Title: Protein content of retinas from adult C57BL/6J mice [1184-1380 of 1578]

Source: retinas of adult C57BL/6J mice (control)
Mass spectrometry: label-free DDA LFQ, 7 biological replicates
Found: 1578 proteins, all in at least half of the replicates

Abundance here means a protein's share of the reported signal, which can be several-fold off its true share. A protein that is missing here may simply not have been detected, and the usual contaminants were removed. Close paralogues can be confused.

Reticulocalbin-2 (Rcn2)	17 ppm, detected in 6 of 7
Poly(U)-binding-splicing factor PUF60 (Puf60)	17 ppm
Coatomer subunit alpha (Copa)	17 ppm, detected in 6 of 7
Phosphatidylinositol 5-phosphate 4-kinase type-2 alpha (Pip4k2a)	17 ppm
Prefoldin subunit 3 (Vbp1)	17 ppm, detected in 5 of 7
Hexokinase-2 (Hk2)	17 ppm, detected in 6 of 7
Annexin A3 (Anxa3)	17 ppm
Immunoglobulin superfamily member 21 (Igsf21)	17 ppm
MICOS complex subunit Mic27 (Apool)	17 ppm
26S proteasome regulatory subunit 10B (Psmc6)	17 ppm
ADP-ribosylation factor GTPase-activating protein 1 (Arfgap1)	17 ppm
SWI/SNF complex subunit SMARCC2 (Smarcc2)	17 ppm
Neurobeachin (Nbea)	17 ppm
Disks large homolog 2 (Dlg2)	16 ppm, detected in 6 of 7
Phosphatidylinositol 5-phosphate 4-kinase type-2 beta (Pip4k2b)	16 ppm
Filamin-A (Flna)	16 ppm, detected in 6 of 7
COP9 signalosome complex subunit 2 (Cops2)	16 ppm, detected in 6 of 7
Actin-like protein 6A (Actl6a)	16 ppm
UBX domain-containing protein 1 (Ubxn1)	16 ppm, detected in 4 of 7
Phosphopentomutase (Pgm2)	16 ppm
GRIP1-associated protein 1 (Gripap1)	16 ppm, detected in 6 of 7
U4/U6.U5 tri-snRNP-associated protein 1 (Sart1)	16 ppm, detected in 5 of 7
Solute carrier family 2, facilitated glucose transporter member 3 (Slc2a3)	16 ppm, detected in 6 of 7
Ras-related protein Rab-35 (Rab35)	16 ppm, detected in 5 of 7
Synapse-associated protein 1 (Syap1)	16 ppm
Dehydrogenase/reductase SDR family member 1 (Dhrs1)	16 ppm
Zyxin (Zyx)	16 ppm, detected in 5 of 7
Pregnancy zone protein (Pzp)	16 ppm
Protein FRG1 (Frg1)	16 ppm, detected in 5 of 7
A-type potassium channel modulatory protein DPP6 (Dpp6)	16 ppm, detected in 6 of 7
EPM2A-interacting protein 1 (Epm2aip1)	16 ppm, detected in 6 of 7
Protein kinase C and casein kinase substrate in neurons protein 2 (Pacsin2)	16 ppm
Cathepsin B (Ctsb)	16 ppm, detected in 5 of 7
Treacle protein (Tcof1)	15 ppm, detected in 6 of 7
Endoplasmic reticulum resident protein 44 (Erp44)	15 ppm, detected in 6 of 7
Protein PALS2 (Pals2)	15 ppm
ATP-dependent RNA helicase DDX19A (Ddx19a)	15 ppm
E3 ubiquitin-protein ligase CHIP (Stub1)	15 ppm, detected in 6 of 7
Magnesium-dependent phosphatase 1 (Mdp1)	15 ppm
Replication protein A 14 kDa subunit (Rpa3)	15 ppm
Adenylate kinase 2, mitochondrial (Ak2)	15 ppm, detected in 6 of 7
Signal recognition particle subunit SRP54 (Srp54)	15 ppm
Myotrophin (Mtpn)	15 ppm
Ornithine aminotransferase, mitochondrial (Oat)	15 ppm, detected in 5 of 7
Leucine-rich repeat, immunoglobulin-like domain and transmembrane domain-containing protein 1 (Lrit1)	15 ppm, detected in 6 of 7
Fumarylacetoacetase (Fah)	15 ppm
Vacuolar ATPase assembly protein VMA22 (Vma22)	15 ppm
Prolow-density lipoprotein receptor-related protein 1 (Lrp1)	15 ppm, detected in 6 of 7
Probable ATP-dependent RNA helicase DDX6 (Ddx6)	15 ppm
Cocaine- and amphetamine-regulated transcript protein (Cartpt)	15 ppm, detected in 4 of 7
2',5'-phosphodiesterase 12 (Pde12)	15 ppm
WW domain-binding protein 11 (Wbp11)	15 ppm
PSME3-interacting protein (Psme3ip1)	15 ppm
Developmentally-regulated GTP-binding protein 1 (Drg1)	15 ppm, detected in 6 of 7
Asparagine--tRNA ligase, cytoplasmic (Nars1)	15 ppm, detected in 5 of 7
Annexin A4 (Anxa4)	15 ppm
Iron-sulfur cluster assembly 2 homolog, mitochondrial (Isca2)	15 ppm
Adenine phosphoribosyltransferase (Aprt)	15 ppm
Microtubule-actin cross-linking factor 1, isoforms 1/2/3/4 (Macf1)	14 ppm
Large ribosomal subunit protein uL10 (Rplp0)	14 ppm
Protein DDI1 homolog 2 (Ddi2)	14 ppm
Eukaryotic translation initiation factor 2 subunit 3, X-linked (Eif2s3x)	14 ppm
Serine/threonine-protein phosphatase PP1-beta catalytic subunit (Ppp1cb)	14 ppm, detected in 5 of 7
Abl interactor 2 (Abi2)	14 ppm
D-beta-hydroxybutyrate dehydrogenase, mitochondrial (Bdh1)	14 ppm, detected in 6 of 7
Rho-related GTP-binding protein RhoB (Rhob)	14 ppm, detected in 6 of 7
Tropomodulin-2 (Tmod2)	14 ppm
EH domain-containing protein 4 (Ehd4)	14 ppm
ATP-dependent RNA helicase DHX15 (Dhx15)	14 ppm, detected in 5 of 7
RNA demethylase ALKBH5 (Alkbh5)	14 ppm
Small ribosomal subunit protein uS3 (Rps3)	14 ppm
Isocitrate dehydrogenase [NADP], mitochondrial (Idh2)	14 ppm
Alcohol dehydrogenase class-3 (Adh5)	14 ppm, detected in 6 of 7
Large ribosomal subunit protein eL36 (Rpl36)	14 ppm, detected in 5 of 7
NIF3-like protein 1 (Nif3l1)	14 ppm, detected in 6 of 7
SEC23-interacting protein (Sec23ip)	14 ppm, detected in 6 of 7
Anion exchange protein (Slc4a7)	14 ppm
ADP-ribosylation factor 5 (Arf5)	14 ppm
N-acetylneuraminate-9-phosphate synthase (Nans)	13 ppm
Transmembrane emp24 domain-containing protein 4 (Tmed4/Tmed9)	13 ppm, detected in 6 of 7
Microtubule-associated protein 1S (Map1s)	13 ppm
Kinesin-1 heavy chain (Kif5b)	13 ppm
Splicing regulator ARVCF (Arvcf)	13 ppm
NFU1 iron-sulfur cluster scaffold homolog, mitochondrial (Nfu1)	13 ppm, detected in 6 of 7
Pre-mRNA-splicing regulator WTAP (Wtap)	13 ppm
Protein phosphatase 1 regulatory subunit 1A (Ppp1r1a)	13 ppm
Cytoplasmic aconitate hydratase (Aco1)	13 ppm, detected in 5 of 7
Large ribosomal subunit protein eL20 (Rpl18a)	13 ppm
Zinc finger and SCAN domain-containing protein 26 (Zscan26)	13 ppm
Mitochondrial inner membrane m-AAA protease component AFG3L2 (Afg3l2)	13 ppm, detected in 4 of 7
Fatty acid CoA ligase Acsl3 (Acsl3)	13 ppm, detected in 6 of 7
AP-3 complex subunit beta-2 (Ap3b2)	13 ppm, detected in 6 of 7
Glia maturation factor beta (Gmfb)	13 ppm, detected in 5 of 7
RAB7A-interacting MON1-CCZ1 complex subunit 1 (Rimoc1)	13 ppm
Trans-1,2-dihydrobenzene-1,2-diol dehydrogenase (Dhdh)	13 ppm, detected in 6 of 7
PDZ and LIM domain protein 3 (Pdlim3)	13 ppm, detected in 6 of 7
Pyruvate dehydrogenase protein X component, mitochondrial (Pdhx)	13 ppm
Troponin I, fast skeletal muscle (Tnni2)	13 ppm, detected in 4 of 7
Filensin (Bfsp1)	13 ppm, detected in 5 of 7
Disks large homolog 4 (Dlg4)	13 ppm, detected in 6 of 7
BolA-like protein 2 (Bola2)	13 ppm, detected in 6 of 7
Obg-like ATPase 1 (Ola1)	13 ppm
Neuroligin-3 (Nlgn3)	13 ppm, detected in 6 of 7
RNA-binding protein Nova-2 (Nova2)	13 ppm, detected in 5 of 7
Eukaryotic translation initiation factor 3 subunit H (Eif3h)	12 ppm, detected in 6 of 7
Cysteine-rich protein 2 (Crip2)	12 ppm
Nucleolar protein 56 (Nop56)	12 ppm, detected in 6 of 7
ATP-dependent RNA helicase DDX3Y (Ddx3y/D1Pas1/Ddx3x)	12 ppm, detected in 5 of 7
Transcription elongation regulator 1 (Tcerg1)	12 ppm, detected in 6 of 7
Protein phosphatase 1H (Ppm1h)	12 ppm, detected in 6 of 7
Phospholipid hydroperoxide glutathione peroxidase GPX4 (Gpx4)	12 ppm, detected in 6 of 7
Rabphilin-3A (Rph3a)	12 ppm, detected in 6 of 7
Jupiter microtubule associated homolog 1 (Jpt1)	12 ppm
DnaJ homolog subfamily C member 9 (Dnajc9)	12 ppm, detected in 6 of 7
Septin-2 (Septin2)	12 ppm, detected in 4 of 7
Cytochrome P450 (Cyp2d22)	12 ppm, detected in 6 of 7
Vesicle-associated membrane protein-associated protein A (Vapa)	12 ppm, detected in 6 of 7
tRNA-dihydrouridine(47) synthase [NAD(P)(+)]-like (Dus3l)	12 ppm
Protein SSXT (Ss18)	12 ppm, detected in 5 of 7
Mitochondrial import receptor subunit TOM22 homolog (Tomm22)	12 ppm
Peroxiredoxin-like 2A (Prxl2a)	12 ppm, detected in 6 of 7
GTPase HRas (Hras)	12 ppm
Methyltransferase-like 26 (Mettl26)	12 ppm
Sorbin and SH3 domain-containing protein 2 (Sorbs2)	12 ppm, detected in 6 of 7
Cone-rod homeobox protein (Crx)	12 ppm, detected in 6 of 7
EH domain-containing protein 1 (Ehd1)	11 ppm, detected in 6 of 7
Protein dpy-30 homolog (Dpy30)	11 ppm, detected in 5 of 7
26S proteasome non-ATPase regulatory subunit 14 (Psmd14)	11 ppm, detected in 6 of 7
Proteasome activator complex subunit 1 (Psme1)	11 ppm, detected in 6 of 7
Interleukin enhancer-binding factor 2 (Ilf2)	11 ppm, detected in 4 of 7
Polymerase delta-interacting protein 3 (Poldip3)	11 ppm, detected in 6 of 7
Dynamin-like GTPase OPA1, mitochondrial (Opa1)	11 ppm
Polymerase (RNA) II (DNA directed) polypeptide M (Polr2m)	11 ppm, detected in 5 of 7
Lupus La protein homolog (Ssb)	11 ppm, detected in 5 of 7
SERPINE1 mRNA-binding protein 1 (Serbp1)	11 ppm
Selenide, water dikinase 1 (Sephs1)	11 ppm
Vacuolar protein sorting-associated protein 52 homolog (Vps52)	11 ppm, detected in 6 of 7
Ribulose-phosphate 3-epimerase (Rpe)	11 ppm, detected in 6 of 7
UDP-N-acetylhexosamine pyrophosphorylase-like protein 1 (Uap1l1)	11 ppm, detected in 6 of 7
CD81 antigen (Cd81)	11 ppm, detected in 4 of 7
Syntaxin-7 (Stx7)	11 ppm
Cytokine-like nuclear factor N-PAC (Glyr1)	11 ppm
Target of Myb1 membrane trafficking protein (Tom1)	11 ppm
Neurofilament heavy polypeptide (Nefh)	11 ppm, detected in 6 of 7
Surfeit locus protein 6 (Surf6)	11 ppm, detected in 6 of 7
TIP41-like protein (Tiprl)	11 ppm, detected in 6 of 7
Perilipin-3 (Plin3)	11 ppm, detected in 6 of 7
Ubiquitin-protein ligase E3A (Ube3a)	11 ppm
NADH dehydrogenase [ubiquinone] 1 alpha subcomplex subunit 5 (Ndufa5)	11 ppm, detected in 6 of 7
Small glutamine-rich tetratricopeptide repeat-containing protein beta (Sgtb)	11 ppm, detected in 4 of 7
ARF GTPase-activating protein GIT1 (Git1)	11 ppm, detected in 6 of 7
DBIRD complex subunit ZNF326 (Znf326)	11 ppm, detected in 6 of 7
Cullin-5 (Cul5)	11 ppm
Trifunctional enzyme subunit alpha, mitochondrial (Hadha)	11 ppm, detected in 5 of 7
Large ribosomal subunit protein eL29 (Rpl29)	10 ppm
Biliverdin reductase A (Blvra)	10 ppm, detected in 6 of 7
ADP-ribosylhydrolase ARH3 (Adprs)	10 ppm, detected in 6 of 7
Integrin alpha-V (Itgav)	10 ppm
Eukaryotic translation initiation factor 3 subunit L (Eif3l)	10 ppm, detected in 6 of 7
Early endosome antigen 1 (Eea1)	10 ppm, detected in 5 of 7
NEDD8-activating enzyme E1 catalytic subunit (Uba3)	10 ppm, detected in 4 of 7
UPF0598 protein C8orf82 homolog (Q8VE95)	10 ppm
Nuclear pore complex protein Nup93 (Nup93)	10 ppm, detected in 6 of 7
Charged multivesicular body protein 5 (Chmp5)	10 ppm, detected in 5 of 7
CaM kinase-like vesicle-associated protein (Camkv)	10 ppm, detected in 5 of 7
FYVE and coiled-coil domain-containing protein 1 (Fyco1)	10 ppm
ATP-dependent (S)-NAD(P)H-hydrate dehydratase (Naxd)	10 ppm
Signal peptidase complex subunit 2 (Spcs2)	10 ppm, detected in 5 of 7
Structural maintenance of chromosomes protein 3 (Smc3)	10 ppm
Annexin A7 (Anxa7)	10 ppm
Large ribosomal subunit protein uL13 (Rpl13a)	9.9 ppm, detected in 6 of 7
Heat shock-related 70 kDa protein 2 (Hspa2)	9.8 ppm
Protein-glutamine gamma-glutamyltransferase 2 (Tgm2)	9.8 ppm
Atlastin-2 (Atl2)	9.7 ppm
General transcription factor IIF subunit 1 (Gtf2f1)	9.7 ppm, detected in 6 of 7
Saccharopine dehydrogenase-like oxidoreductase (Sccpdh)	9.7 ppm, detected in 6 of 7
Transferrin receptor protein 1 (Tfrc)	9.7 ppm, detected in 6 of 7
Vacuolar protein sorting-associated protein 26B (Vps26b)	9.6 ppm
Protein O-GlcNAcase (Oga)	9.6 ppm
WW domain-containing oxidoreductase (Wwox)	9.6 ppm, detected in 6 of 7
PITH domain-containing protein 1 (Pithd1)	9.6 ppm, detected in 5 of 7
CDKN2A-interacting protein (Cdkn2aip)	9.6 ppm
Isoaspartyl peptidase/L-asparaginase (Asrgl1)	9.6 ppm, detected in 5 of 7
Anamorsin (Ciapin1)	9.6 ppm, detected in 6 of 7
Adenylosuccinate synthetase isozyme 1 (Adss1)	9.5 ppm
Ankyrin repeat domain-containing protein 33B (Ankrd33b)	9.5 ppm
Pyruvate carboxylase, mitochondrial (Pc)	9.4 ppm
Protein FAM177A1 (Fam177a1)	9.4 ppm, detected in 5 of 7
Neurexin-3 (Nrxn3)	9.3 ppm, detected in 6 of 7
C-1-tetrahydrofolate synthase, cytoplasmic (Mthfd1)	9.3 ppm, detected in 6 of 7
Dipeptidyl peptidase 3 (Dpp3)	9.3 ppm
Mitochondrial fission 1 protein (Fis1)	9.3 ppm, detected in 6 of 7
Phosphoribosyl pyrophosphate synthase-associated protein 1 (Prpsap1)	9.3 ppm, detected in 6 of 7
Rho GTPase-activating protein 1 (Arhgap1)	9.3 ppm
Serine/threonine-protein phosphatase 5 (Ppp5c)	9.2 ppm, detected in 6 of 7
Pleckstrin homology domain-containing family B member 1 (Plekhb1)	9.2 ppm, detected in 6 of 7
Cilia- and flagella-associated protein 36 (Cfap36)	9.2 ppm